Title: PBP2 – PYK10-binding protein 2 in Arabidopsis thaliana [O04313]

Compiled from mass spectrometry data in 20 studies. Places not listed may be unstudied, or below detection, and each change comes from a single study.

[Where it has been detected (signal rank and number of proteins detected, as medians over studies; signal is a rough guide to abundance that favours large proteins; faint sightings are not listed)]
  seedling — rank 930 of 5000 (11 studies, middle half 600 to 1900)
  root — rank 1000 of 4800 (7 studies, 380 to 1800)
  shoot — rank 2500 of 6100 (2 studies, 2000 to 3100)

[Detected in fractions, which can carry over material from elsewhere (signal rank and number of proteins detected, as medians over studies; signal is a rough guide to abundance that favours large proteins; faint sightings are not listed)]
  hypocotyl, cytosol — rank 300 of 2900 (1 study)
  root, plasma membrane — rank 1300 of 4800 (1 study)

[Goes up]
  lincomycin vs untreated, in Col-0 [6-day-old Arabidopsis thaliana Col-0 seedlings]: 2.6x (n=3)